## hum-4 – Heavy chain, Unconventional Myosin in Caenorhabditis elegans [Q20456]

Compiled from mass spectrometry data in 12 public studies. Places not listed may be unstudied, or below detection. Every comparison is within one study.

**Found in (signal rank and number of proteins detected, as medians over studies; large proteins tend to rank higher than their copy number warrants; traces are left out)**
• young adult | rank 1200 of 5200 (2 studies)
• intestine | rank 1000 of 2100 (1 study)
• whole organism | rank 1800 of 4500 (4 studies, 1500 to 3500)
• whole animal | rank 2100 of 4700 (2 studies, 2000 to 2200)
• whole body | rank 2500 of 5000 (2 studies, 2000 to 3000)
• larva | rank 2100 of 3300 (1 study)

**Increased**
• L3 larvae (exiting dauer) vs dauer larvae, in whole daf-2(e1370) mutant Caenorhabditis elegans larvae: quantified only in L3 larva (n=3)
• 200 µg/mL silica nanoparticles vs water mock control, in whole 4-day-old adult Caenorhabditis elegans EG1285 unc-47p::GFP GABAergic reporter worms: 1.6x (n=6)

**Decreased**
• day 5 vs day 1 of adulthood, wild type, in whole adult C. elegans worms: 2x (n=4)
• daf-2(e1370) vs wild type, both at day 15 of adulthood, in whole adult C. elegans worms: 1.8x (n=4)

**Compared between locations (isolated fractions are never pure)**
• gonad vs intestine, single-worm tissue, in Caenorhabditis elegans: quantified only in intestine, 1 worm (n=6)
• gonad vs intestine, tissue pooled from five worms, in Caenorhabditis elegans: quantified only in intestine, 5 worms (n=4)
• gonad vs intestine, in Caenorhabditis elegans: quantified only in intestine (n=3)